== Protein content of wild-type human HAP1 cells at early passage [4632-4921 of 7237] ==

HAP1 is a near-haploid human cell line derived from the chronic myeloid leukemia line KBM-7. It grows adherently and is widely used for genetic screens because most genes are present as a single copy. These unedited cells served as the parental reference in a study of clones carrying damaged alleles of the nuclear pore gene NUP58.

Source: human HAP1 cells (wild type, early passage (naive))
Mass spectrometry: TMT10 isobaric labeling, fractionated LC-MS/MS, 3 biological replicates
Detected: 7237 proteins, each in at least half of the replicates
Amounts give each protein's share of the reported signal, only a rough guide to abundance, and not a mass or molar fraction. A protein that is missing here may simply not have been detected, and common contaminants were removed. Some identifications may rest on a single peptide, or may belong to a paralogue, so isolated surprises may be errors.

4632. XPA | 34 ppm
4633. SIRT2 | 34 ppm
4634. WDR59 | 34 ppm
4635. POLG2 | 34 ppm
4636. UBE2E1 | 34 ppm
4637. RAPGEF4 | 34 ppm, found in 2 of 3
4638. NUMB | 34 ppm
4639. TRIM21 | 34 ppm
4640. SRP19 | 34 ppm
4641. OMA1 | 34 ppm
4642. CD2BP2 | 34 ppm
4643. ZNHIT6 | 34 ppm
4644. STX10 | 34 ppm
4645. C15ORF40 | 34 ppm
4646. TMX4 | 34 ppm
4647. NRM | 34 ppm
4648. KBTBD2 | 34 ppm
4649. MSMO1 | 34 ppm
4650. AHCYL2 | 34 ppm
4651. SSH3 | 34 ppm
4652. RPL26L1 | 34 ppm
4653. CDCA3 | 34 ppm
4654. CHKA | 34 ppm, found in 2 of 3
4655. LZTR1 | 34 ppm
4656. COASY | 34 ppm
4657. KAT2A | 34 ppm
4658. PGLS | 34 ppm
4659. UBAC1 | 34 ppm, found in 2 of 3
4660. TDRD7 | 34 ppm
4661. CSTB | 34 ppm
4662. MRPL4 | 33 ppm
4663. SOX5 | 33 ppm
4664. HIF1AN | 33 ppm
4665. ODR4 | 33 ppm
4666. PARP12 | 33 ppm
4667. SGO2 | 33 ppm
4668. DGKA | 33 ppm
4669. ZFYVE1 | 33 ppm
4670. BMP2K | 33 ppm
4671. CORO2A | 33 ppm
4672. GTPBP10 | 33 ppm
4673. DCP2 | 33 ppm
4674. DHRS1 | 33 ppm
4675. ARHGEF16 | 33 ppm
4676. DAZAP1 | 33 ppm
4677. FBXO38 | 33 ppm
4678. EMC4 | 33 ppm
4679. C15orf38-AP3S2 | 33 ppm
4680. BNIP2 | 33 ppm, found in 2 of 3
4681. PPFIA2 | 33 ppm
4682. LRCH3 | 33 ppm
4683. LIG4 | 33 ppm
4684. TRAPPC2L | 33 ppm
4685. EIF2AK3 | 33 ppm
4686. JADE3 | 33 ppm
4687. CDH2 | 33 ppm
4688. BECN1 | 33 ppm
4689. HAGH | 33 ppm
4690. INPP5A | 33 ppm, found in 2 of 3
4691. SEPT5 | 33 ppm
4692. TEX30 | 33 ppm
4693. SLC38A2 | 33 ppm
4694. PIK3C2B | 33 ppm
4695. NRBF2 | 33 ppm
4696. PNPLA6 | 33 ppm
4697. ACP2 | 33 ppm
4698. UBR7 | 33 ppm
4699. SLC35F6 | 33 ppm
4700. RER1 | 33 ppm
4701. GON4L | 33 ppm
4702. SLC19A1 | 33 ppm
4703. R3HCC1 | 33 ppm
4704. NIBAN1 | 33 ppm
4705. SSR1 | 33 ppm
4706. CLASRP | 33 ppm
4707. STK32C | 33 ppm
4708. MPI | 33 ppm
4709. GABARAP | 33 ppm, found in 2 of 3
4710. COMMD2 | 33 ppm
4711. CABIN1 | 33 ppm
4712. PLEKHF2 | 33 ppm
4713. DHX35 | 33 ppm
4714. NFAT5 | 33 ppm
4715. CIC | 33 ppm
4716. GOLT1B | 33 ppm
4717. FIS1 | 33 ppm
4718. PARD6G | 33 ppm
4719. KANK2 | 33 ppm
4720. DUSP11 | 33 ppm, found in 2 of 3
4721. HDDC2 | 33 ppm
4722. SIRT6 | 33 ppm
4723. CSNK1D | 32 ppm
4724. ZFYVE19 | 32 ppm
4725. WDTC1 | 32 ppm
4726. CIZ1 | 32 ppm
4727. ZNF664 | 32 ppm
4728. WARS2 | 32 ppm
4729. IRF2 | 32 ppm
4730. AIDA | 32 ppm
4731. RCCD1 | 32 ppm
4732. MRPL16 | 32 ppm
4733. RNF14 | 32 ppm
4734. UBQLN2 | 32 ppm
4735. NT5C3B | 32 ppm
4736. HOXA10 | 32 ppm
4737. POP7 | 32 ppm
4738. CACUL1 | 32 ppm, found in 2 of 3
4739. STX17 | 32 ppm
4740. CDCA5 | 32 ppm
4741. ATRN | 32 ppm
4742. SERGEF | 32 ppm, found in 2 of 3
4743. NFATC1 | 32 ppm
4744. ALKBH2 | 32 ppm
4745. DPPA4 | 32 ppm
4746. SAC3D1 | 32 ppm
4747. RAB27A | 32 ppm, found in 2 of 3
4748. C5orf24 | 32 ppm
4749. NUDT19 | 32 ppm
4750. HERC5 | 32 ppm
4751. ACTR6 | 32 ppm
4752. PATZ1 | 32 ppm
4753. PRTFDC1 | 32 ppm
4754. MIS18A | 32 ppm
4755. CDCA7L | 32 ppm
4756. SH3BP5L | 32 ppm
4757. IRGQ | 32 ppm
4758. SCRN3 | 32 ppm
4759. GALK2 | 32 ppm
4760. SUFU | 32 ppm
4761. FGD1 | 32 ppm
4762. RIC1 | 32 ppm
4763. TMEM165 | 32 ppm
4764. UBXN4 | 32 ppm
4765. TTC3 | 32 ppm, found in 2 of 3
4766. POLR3F | 32 ppm
4767. GPS2 | 32 ppm
4768. NRBP1 | 32 ppm
4769. RGS10 | 32 ppm
4770. PPM1F | 32 ppm
4771. CPNE8 | 32 ppm
4772. MFN1 | 32 ppm
4773. SRA1 | 32 ppm
4774. NOTCH2 | 32 ppm
4775. TSSC1 | 32 ppm
4776. PEAK1 | 32 ppm
4777. BANP | 32 ppm
4778. LRRC8A | 32 ppm
4779. RPP40 | 32 ppm
4780. MPST | 32 ppm
4781. CFAP97 | 32 ppm
4782. FAM20B | 32 ppm
4783. RASSF3 | 32 ppm
4784. MIER1 | 32 ppm
4785. EPC2 | 32 ppm
4786. POLR2G | 32 ppm
4787. MITD1 | 32 ppm
4788. NME3 | 32 ppm
4789. STXBP2 | 31 ppm
4790. HABP2 | 31 ppm, found in 2 of 3
4791. SMARCD3 | 31 ppm
4792. ATAT1 | 31 ppm
4793. DENND6A | 31 ppm
4794. RPL36AL | 31 ppm, found in 2 of 3
4795. MLXIP | 31 ppm
4796. ACBD6 | 31 ppm
4797. TBX5 | 31 ppm
4798. POLR2K | 31 ppm
4799. DLGAP4 | 31 ppm
4800. TRMT11 | 31 ppm
4801. DHRS13 | 31 ppm
4802. SMAD3 | 31 ppm
4803. DHX32 | 31 ppm
4804. PFKFB2 | 31 ppm
4805. HMGA2 | 31 ppm
4806. OTUD7B | 31 ppm
4807. LAGE3 | 31 ppm
4808. HEATR6 | 31 ppm
4809. FIGNL1 | 31 ppm
4810. SLAIN1 | 31 ppm
4811. MRPL49 | 31 ppm
4812. PSMG3 | 31 ppm
4813. ALX4 | 31 ppm
4814. RECQL5 | 31 ppm
4815. HMOX1 | 31 ppm, found in 2 of 3
4816. SGF29 | 31 ppm
4817. PCNT | 31 ppm
4818. SASH1 | 31 ppm
4819. SLC25A46 | 31 ppm
4820. ADAM9 | 31 ppm
4821. RIPK2 | 31 ppm
4822. PHF23 | 31 ppm
4823. BCAS2 | 31 ppm
4824. PCIF1 | 31 ppm
4825. MPC1 | 31 ppm, found in 2 of 3
4826. PTP4A2 | 31 ppm
4827. RABGAP1L | 31 ppm
4828. RREB1 | 31 ppm
4829. LIAT1 | 31 ppm
4830. TENM3 | 31 ppm
4831. URGCP | 31 ppm
4832. NPAT | 31 ppm
4833. MRPL28 | 31 ppm
4834. SPATS2L | 31 ppm
4835. SNX18 | 31 ppm
4836. ARK2N | 30 ppm
4837. RPS6KB2 | 30 ppm
4838. FOXO3 | 30 ppm
4839. CLUAP1 | 30 ppm
4840. TCF3 | 30 ppm
4841. PHLPP1 | 30 ppm
4842. PTGR3 | 30 ppm
4843. MOCS3 | 30 ppm
4844. MOB2 | 30 ppm
4845. MCRIP1 | 30 ppm
4846. NTHL1 | 30 ppm, found in 2 of 3
4847. HSPG2 | 30 ppm
4848. AP1S2 | 30 ppm
4849. TADA3 | 30 ppm
4850. VPS13D | 30 ppm
4851. WRAP73 | 30 ppm
4852. MTX2 | 30 ppm
4853. ABHD11 | 30 ppm
4854. ORC1 | 30 ppm
4855. MKL1 | 30 ppm
4856. NPM3 | 30 ppm
4857. OCIAD2 | 30 ppm
4858. SATB2 | 30 ppm
4859. TFAP4 | 30 ppm, found in 2 of 3
4860. POFUT2 | 30 ppm
4861. TOMM5 | 30 ppm, found in 2 of 3
4862. SAV1 | 30 ppm
4863. ZBTB21 | 30 ppm
4864. ARHGAP11A | 30 ppm
4865. TSEN54 | 30 ppm
4866. KHNYN | 30 ppm
4867. TRIQK | 30 ppm, found in 2 of 3
4868. IQSEC1 | 30 ppm, found in 2 of 3
4869. PDE6D | 30 ppm
4870. CRADD | 30 ppm
4871. NUP43 | 30 ppm
4872. GPSM1 | 30 ppm
4873. COQ7 | 30 ppm
4874. LARP6 | 30 ppm
4875. UBL5 | 30 ppm, found in 2 of 3
4876. MFGE8 | 30 ppm
4877. TUBGCP5 | 30 ppm
4878. POLR1F | 30 ppm
4879. CERS4 | 30 ppm
4880. ZNF536 | 30 ppm
4881. MAPK12 | 30 ppm
4882. FAM169A | 30 ppm
4883. CIAO3 | 30 ppm
4884. HPSE | 30 ppm
4885. SPG11 | 30 ppm
4886. MGST3 | 30 ppm, found in 2 of 3
4887. TRAPPC4 | 30 ppm
4888. XYLB | 30 ppm
4889. QPCTL | 30 ppm
4890. UIMC1 | 30 ppm
4891. MAST4 | 30 ppm
4892. ZNF121 | 30 ppm, found in 2 of 3
4893. MAP2K5 | 30 ppm
4894. CSNK2B | 30 ppm
4895. F8A1 | 30 ppm
4896. DCTD | 30 ppm
4897. MRPL57 | 29 ppm
4898. OSBPL1A | 29 ppm
4899. PEX19 | 29 ppm
4900. TBC1D25 | 29 ppm
4901. KANSL3 | 29 ppm
4902. LPCAT2 | 29 ppm
4903. TSR2 | 29 ppm
4904. RABAC1 | 29 ppm
4905. TMEM161A | 29 ppm, found in 2 of 3
4906. BCLAF3 | 29 ppm
4907. ISCA1 | 29 ppm
4908. CSRP2BP | 29 ppm
4909. SESTD1 | 29 ppm
4910. ATP5SL | 29 ppm, found in 2 of 3
4911. SYPL1 | 29 ppm
4912. RAPGEF2 | 29 ppm
4913. SUMO2 | 29 ppm
4914. KIF18B | 29 ppm
4915. NR2F6 | 29 ppm
4916. BRAF | 29 ppm
4917. PEF1 | 29 ppm
4918. ARAP3 | 29 ppm
4919. CNOT6 | 29 ppm
4920. RBMXL1 | 29 ppm
4921. LGALS8 | 29 ppm